# Rapamycin versus DMSO in Elp3-knockout mouse EPP2 pancreatic cancer cells: whole-cell proteome [1-198 of 794]

EPP2 is a mouse pancreatic cancer cell line, here engineered with doxycycline-inducible Cas9 so that Elp3 could be deleted on demand. Elp3 is the catalytic subunit of the Elongator complex, which modifies uridine at the wobble position 34 of certain tRNAs and supports efficient decoding of codons such as AAA, CAA and GAA. Elp3-deficient cells were treated with 50 nM rapamycin, an allosteric inhibitor of the growth kinase complex mTORC1, or with DMSO for 40 hours, and soluble whole-cell lysates were analysed by label-free mass spectrometry.

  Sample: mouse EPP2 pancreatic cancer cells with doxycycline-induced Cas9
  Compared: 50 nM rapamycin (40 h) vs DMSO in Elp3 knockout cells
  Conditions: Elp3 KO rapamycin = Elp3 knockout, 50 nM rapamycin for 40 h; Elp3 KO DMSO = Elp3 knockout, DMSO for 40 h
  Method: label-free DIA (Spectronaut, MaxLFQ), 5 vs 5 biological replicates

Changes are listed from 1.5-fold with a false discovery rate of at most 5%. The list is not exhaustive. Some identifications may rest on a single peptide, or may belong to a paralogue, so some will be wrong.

Of 7588 proteins compared, 430 were higher and 364 lower in “Elp3 KO rapamycin” than in “Elp3 KO DMSO”.

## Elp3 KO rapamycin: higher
  Nwd2 NACHT and WD repeat domain-containing protein 2	6x, 5/5 agree
  Fbln2 Fibulin-2	4.9x, 5/5 agree
  Cflar CASP8 and FADD-like apoptosis regulator	4.6x, 3/3 agree
  Septin5 Septin-5	3.9x, 5/5 agree
  Itga2 Integrin alpha-2	3.8x, 5/5 agree
  Nme3 Nucleoside diphosphate kinase 3	3.7x, 5/5 agree
  Nek3 Serine/threonine-protein kinase Nek3	3.5x, 2/2 agree
  Synpo Synaptopodin	3.5x, 5/5 agree
  Pcdh1 Protocadherin 1	3.5x, 5/5 agree
  Nagk N-acetyl-D-glucosamine kinase	3.4x, 5/5 agree
  Cnst Consortin	3.4x, 4/4 agree
  Dynap Dynactin associated protein	3.4x, 5/5 agree
  Col15a1 Collagen alpha-1(XV) chain	3.2x, 5/5 agree
  Serpinb9b R86	3.2x, 4/4 agree
  Coa6 Cytochrome c oxidase assembly factor 6 homolog	2.9x, 4/4 agree
  Nptx1 Neuronal pentraxin-1	2.9x, 5/5 agree
  Nfatc4 Nuclear factor of activated T-cells, cytoplasmic 4	2.8x, 5/5 agree
  Gas2l1 GAS2-like protein 1	2.8x, 5/5 agree
  Eno2 Gamma-enolase	2.8x, 5/5 agree
  Tgfb1 Transforming growth factor beta-1 proprotein	2.8x, 3/3 agree
  Sema7a Semaphorin-7A	2.8x, 5/5 agree
  Tbc1d2 TBC1 domain family member 2A	2.7x, 5/5 agree
  Anxa8 Annexin A8	2.7x, 5/5 agree
  Rdh10 Retinol dehydrogenase 10	2.7x, 5/5 agree
  Rbp1 Retinol-binding protein 1	2.7x, 5/5 agree
  Arhgap23 Rho GTPase-activating protein 23	2.6x, 4/4 agree
  Aldh6a1 Methylmalonate-semialdehyde/malonate-semialdehyde dehydrogenase [acylating], mitochondrial	2.6x, 5/5 agree
  Hacl1 2-hydroxyacyl-CoA lyase 1	2.6x, 4/4 agree
  Fggy FGGY carbohydrate kinase domain-containing protein	2.6x, 5/5 agree
  Abcd1 ATP-binding cassette sub-family D member 1	2.6x, 5/5 agree
  Klc3 Kinesin light chain 3	2.6x, 4/5 agree
  Kdsr 3-ketodihydrosphingosine reductase	2.6x, 5/5 agree
  Vwa5a von Willebrand factor A domain-containing protein 5A	2.6x, 5/5 agree
  Dpp7 Dipeptidyl peptidase 2	2.5x, 5/5 agree
  Gda Guanine deaminase	2.5x, 5/5 agree
  Ccdc9b Coiled-coil domain-containing protein 9B	2.5x, 5/5 agree
  Sorcs2 VPS10 domain-containing receptor SorCS2	2.4x, 5/5 agree
  Dop1b Protein DOP1B	2.4x, 5/5 agree
  Akap12 A-kinase anchor protein 12	2.4x, 5/5 agree
  Scrn1 Secernin-1	2.4x, 4/4 agree
  Serpinb2 Plasminogen activator inhibitor 2, macrophage	2.4x, 5/5 agree
  Slc27a1 Long-chain fatty acid transport protein 1	2.4x, 5/5 agree
  Ccdc91 Coiled-coil domain-containing protein 91	2.4x, 4/4 agree
  Tmcc3 Transmembrane and coiled-coil domain protein 3	2.4x, 5/5 agree
  Myl9 Myosin regulatory light polypeptide 9	2.4x, 5/5 agree
  Rasa4 Ras GTPase-activating protein 4	2.3x, 5/5 agree
  Fbxl20 F-box/LRR-repeat protein 20	2.3x, 5/5 agree
  Tmed3 Transmembrane emp24 domain-containing protein 3	2.3x, 5/5 agree
  Pdcd4 Programmed cell death protein 4	2.3x, 5/5 agree
  Rigi Antiviral innate immune response receptor RIG-I	2.3x, 4/5 agree
  Myzap Myocardial zonula adherens protein	2.3x, 5/5 agree
  2200002D01Rik RIKEN cDNA 2200002D01 gene	2.3x, 5/5 agree
  Gpatch2 G patch domain-containing protein 2	2.3x, 2/2 agree
  Acad10 Acyl-CoA dehydrogenase family member 10	2.3x, 5/5 agree
  Dhrs3 Short-chain dehydrogenase/reductase 3	2.3x, 3/3 agree
  Add2 Beta-adducin	2.3x, 5/5 agree
  Rbl2 Retinoblastoma-like protein 2	2.3x, 5/5 agree
  Parp10 Protein mono-ADP-ribosyltransferase PARP10	2.3x, 5/5 agree
  Gbp2 Guanylate-binding protein 2	2.3x, 5/5 agree
  Sfxn3 Sideroflexin-3	2.3x, 5/5 agree
  Uap1l1 UDP-N-acetylhexosamine pyrophosphorylase-like protein 1	2.2x, 5/5 agree
  Adss1 Adenylosuccinate synthetase isozyme 1	2.2x, 5/5 agree
  Vat1 Synaptic vesicle membrane protein VAT-1 homolog	2.2x, 5/5 agree
  Nudt18 8-oxo-dGDP phosphatase NUDT18	2.2x, 3/3 agree
  Ogdhl oxoglutarate dehydrogenase (succinyl-transferring)	2.2x, 5/5 agree
  Tm2d2 TM2 domain-containing protein 2	2.2x, 4/5 agree
  Arhgap6 Rho GTPase-activating protein 6	2.2x, 5/5 agree
  Rin2 Ras and Rab interactor 2	2.2x, 5/5 agree
  Mettl27 Methyltransferase like 27	2.2x, 5/5 agree
  Ext1 Exostosin-1	2.2x, 5/5 agree
  Timp2 Metalloproteinase inhibitor 2	2.1x, 5/5 agree
  Aspa Aspartoacylase	2.1x, 5/5 agree
  Pld3 5'-3' exonuclease PLD3	2.1x, 5/5 agree
  Eeig2 EEIG family member 2	2.1x, 4/4 agree
  Atg14 Beclin 1-associated autophagy-related key regulator	2.1x, 5/5 agree
  Rimoc1 RAB7A-interacting MON1-CCZ1 complex subunit 1	2.1x, 5/5 agree
  Csgalnact2 Chondroitin sulfate N-acetylgalactosaminyltransferase 2	2.1x, 5/5 agree
  Upp1 Uridine phosphorylase 1	2.1x, 5/5 agree
  Sphk1 Sphingosine kinase 1	2.1x, 5/5 agree
  Mroh1 Maestro heat-like repeat-containing protein family member 1	2.1x, 5/5 agree
  ENSEMBL:ENSBTAP00000016046 taurus) similar to fibulin-1 C isoform 1	2.1x, 5/5 agree
  Ahnak2 AHNAK nucleoprotein 2	2.1x, 5/5 agree
  Stard3nl STARD3 N-terminal-like protein	2.1x, 3/3 agree
  Sema3c Semaphorin-3C	2.1x, 5/5 agree
  Tmsb4x Thymosin beta-4	2.1x, 4/5 agree
  Aig1 Androgen-induced gene 1 protein	2.1x, 5/5 agree
  Nenf Neudesin	2.1x, 5/5 agree
  Dnaaf9 Dynein axonemal assembly factor 9	2x, 5/5 agree
  Hykk Hydroxylysine kinase	2x, 5/5 agree
  Pcmtd1 Protein-L-isoaspartate O-methyltransferase domain-containing protein 1	2x, 5/5 agree
  Snx30 Sorting nexin-30	2x, 5/5 agree
  Nt5m 5'(3')-deoxyribonucleotidase, mitochondrial	2x, 5/5 agree
  Ptk2b Protein-tyrosine kinase 2-beta	2x, 5/5 agree
  Lgals9 Galectin-9	2x, 4/4 agree
  Pnpla8 Calcium-independent phospholipase A2-gamma	2x, 5/5 agree
  Fam114a1 Protein Noxp20	2x, 5/5 agree
  Sorbs3 Vinexin	2x, 5/5 agree
  Arhgef10 Rho guanine nucleotide exchange factor 10	2x, 5/5 agree

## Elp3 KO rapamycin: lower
  Cenpx Centromere protein X	3.5x, 5/5 agree
  S1pr2 Sphingosine 1-phosphate receptor 2	3.3x, 2/2 agree
  Slc19a1 Reduced folate transporter	3.3x, 2/2 agree
  Fads2 Acyl-CoA 6-desaturase	3x, 5/5 agree
  Ung Uracil-DNA glycosylase	2.9x, 5/5 agree
  Rcor2 REST corepressor 2	2.8x, 5/5 agree
  Ccnf Cyclin-F	2.8x, 3/3 agree
  Kif21b Kinesin-like protein KIF21B	2.8x, 4/4 agree
  Cks2 Cyclin-dependent kinases regulatory subunit 2	2.7x, 5/5 agree
  Tmem132a Transmembrane protein 132A	2.7x, 2/2 agree
  Dlec1 Deleted in lung and esophageal cancer protein 1 homolog	2.7x, 5/5 agree
  Gm6871 Predicted gene 6871	2.7x, 5/5 agree
  Trub1 Pseudouridylate synthase TRUB1	2.7x, 5/5 agree
  Sapcd2 Suppressor APC domain-containing protein 2	2.6x, 5/5 agree
  Rnf168 E3 ubiquitin-protein ligase RNF168	2.6x, 3/3 agree
  Slc16a3 Monocarboxylate transporter 4	2.5x, 5/5 agree
  Tk1 Thymidine kinase, cytosolic	2.5x, 5/5 agree
  Gemin8 Gem-associated protein 8	2.5x, 5/5 agree
  Clspn Claspin	2.5x, 4/4 agree
  Mrpl47 Large ribosomal subunit protein uL29m	2.4x, 5/5 agree
  Ndufb1 NADH dehydrogenase [ubiquinone] 1 beta subcomplex subunit 1	2.4x, 3/3 agree
  Gjb3 Gap junction beta-3 protein	2.4x, 4/4 agree
  Mcrip2 MAPK regulated corepressor interacting protein 2	2.4x, 5/5 agree
  Pcsk9 Proprotein convertase subtilisin/kexin type 9	2.3x, 5/5 agree
  Slc7a1 High affinity cationic amino acid transporter 1	2.3x, 5/5 agree
  Gpn3 GPN-loop GTPase 3	2.3x, 5/5 agree
  Psma8 Proteasome subunit alpha type-8	2.3x, 4/5 agree
  Rpl39 Large ribosomal subunit protein eL39	2.3x, 5/5 agree
  Ube2c Ubiquitin-conjugating enzyme E2 C	2.3x, 5/5 agree
  Lrrc58 Leucine-rich repeat-containing protein 58	2.3x, 5/5 agree
  Zmynd19 Zinc finger MYND domain-containing protein 19	2.3x, 2/2 agree
  Ube2g2 Ubiquitin-conjugating enzyme E2 G2	2.3x, 5/5 agree
  Cfdp1 Craniofacial development protein 1	2.3x, 5/5 agree
  Rfx3 Transcription factor RFX3	2.3x, 4/4 agree
  Mnd1 Meiotic nuclear division protein 1 homolog	2.3x, 5/5 agree
  Dna2 DNA replication ATP-dependent helicase/nuclease DNA2	2.3x, 5/5 agree
  Notch1 Neurogenic locus notch homolog protein 1	2.2x, 4/4 agree
  Kpna2 Importin subunit alpha-1	2.2x, 5/5 agree
  Mrpl24 Large ribosomal subunit protein uL24m	2.2x, 5/5 agree
  Mki67 Proliferation marker protein Ki-67	2.2x, 5/5 agree
  Fam83d Protein FAM83D	2.2x, 5/5 agree
  Cdc7 Cell division cycle 7-related protein kinase	2.1x, 5/5 agree
  H2-Q4 Histocompatibility 2, Q region locus 4	2.1x, 5/5 agree
  Ttll4 Tubulin monoglutamylase TTLL4	2.1x, 5/5 agree
  Knstrn Small kinetochore-associated protein	2.1x, 5/5 agree
  Eif1ax Eukaryotic translation initiation factor 1A, X-chromosomal	2.1x, 5/5 agree
  Spag5 Sperm-associated antigen 5	2.1x, 5/5 agree
  Ifrd1 Interferon-related developmental regulator 1	2.1x, 5/5 agree
  Tfrc Transferrin receptor protein 1	2.1x, 5/5 agree
  Zfp958 Zinc finger protein 958	2.1x, 5/5 agree
  Sdhaf2 Succinate dehydrogenase assembly factor 2, mitochondrial	2.1x, 4/4 agree
  Ddx11 ATP-dependent DNA helicase DDX11	2.1x, 5/5 agree
  Pclaf PCNA-associated factor	2.1x, 5/5 agree
  Llph Protein LLP homolog	2.1x, 5/5 agree
  Hjurp Holliday junction recognition protein	2.1x, 5/5 agree
  Bora Protein aurora borealis	2.1x, 5/5 agree
  Cdca3 Cell division cycle-associated protein 3	2x, 5/5 agree
  Cdca7 Cell division cycle-associated protein 7	2x, 5/5 agree
  Chek1 Serine/threonine-protein kinase Chk1	2x, 5/5 agree
  Polrmt DNA-directed RNA polymerase, mitochondrial	2x, 5/5 agree
  Recql4 ATP-dependent DNA helicase Q4	2x, 5/5 agree
  Dhx33 ATP-dependent RNA helicase DHX33	2x, 5/5 agree
  Usp36 Ubiquitin carboxyl-terminal hydrolase 36	2x, 5/5 agree
  Stard4 StAR-related lipid transfer protein 4	2x, 5/5 agree
  Hells Lymphocyte-specific helicase	2x, 5/5 agree
  H1-1 Histone H1.1	2x, 5/5 agree
  Zcchc2 Zinc finger CCHC domain-containing protein 2	2x, 5/5 agree
  Bcl7a B-cell CLL/lymphoma 7 protein family member A	2x, 5/5 agree
  Msmo1 Methylsterol monooxygenase 1	2x, 5/5 agree
  Ska3 SKA complex subunit 3	2x, 5/5 agree
  Rpl36 Large ribosomal subunit protein eL36	2x, 5/5 agree
  Sap30 Histone deacetylase complex subunit SAP30	2x, 5/5 agree
  Firrm FIGNL1-interacting regulator of recombination and mitosis	2x, 5/5 agree
  Brms1 Breast cancer metastasis-suppressor 1 homolog	2x, 3/3 agree
  Zfand5 AN1-type zinc finger protein 5	2x, 5/5 agree
  Jpt1 Jupiter microtubule associated homolog 1	2x, 5/5 agree
  Snrnp35 U11/U12 small nuclear ribonucleoprotein 35 kDa protein	2x, 5/5 agree
  Ska1 SKA complex subunit 1	2x, 5/5 agree
  Fads1 Acyl-CoA (8-3)-desaturase	2x, 5/5 agree
  Ivns1abp Influenza virus NS1A-binding protein homolog	2x, 5/5 agree
  Rps29 Small ribosomal subunit protein uS14	1.9x, 5/5 agree
  Ube2s Ubiquitin-conjugating enzyme E2 S	1.9x, 5/5 agree
  Mrpl51 Large ribosomal subunit protein mL51	1.9x, 5/5 agree
  Plk1 Serine/threonine-protein kinase PLK1	1.9x, 5/5 agree
  Q8VCE4 Uncharacterized protein C9orf40 homolog	1.9x, 5/5 agree
  Wrap53 Telomerase Cajal body protein 1	1.9x, 5/5 agree
  Idi1 Isopentenyl-diphosphate Delta-isomerase 1	1.9x, 5/5 agree
  Ndufb9 NADH dehydrogenase [ubiquinone] 1 beta subcomplex subunit 9	1.9x, 5/5 agree
  Col3a1 Collagen alpha-1(III) chain	1.9x, 5/5 agree
  Rrm1 Ribonucleoside-diphosphate reductase large subunit	1.9x, 5/5 agree
  Ccdc12 Coiled-coil domain-containing protein 12	1.9x, 5/5 agree
  Top2a DNA topoisomerase 2-alpha	1.9x, 5/5 agree
  Cetn2 Centrin-2	1.9x, 5/5 agree
  Gls2 Glutaminase liver isoform, mitochondrial	1.9x, 5/5 agree
  Rpl22l1 Ribosomal protein eL22-like 1	1.9x, 5/5 agree
  Arhgap19 Rho GTPase-activating protein 19	1.9x, 5/5 agree
  Heatr1 HEAT repeat-containing protein 1	1.9x, 5/5 agree
  Trim27 Zinc finger protein RFP	1.9x, 5/5 agree

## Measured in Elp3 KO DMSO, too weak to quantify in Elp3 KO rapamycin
  Slc35f2 Solute carrier family 35 member F2	4/5 replicates
  Psrc1 Proline/serine-rich coiled-coil protein 1	5/5 replicates

Among the decreased proteins are DNA replication and cell-cycle factors such as Tk1, Cks2, Claspin, Cyclin-F and Ung, which fits slower proliferation. Lipid biosynthesis enzymes (Fads2, Sqle) and the amino acid transporter Slc7a1, known to be supported by mTORC1 signalling, are also lower, as is the ribosomal protein Rpl39. Extracellular matrix and adhesion proteins such as Fibulin-2, Integrin alpha-2 and Col15a1 are higher, as is the growth factor Tgfb1.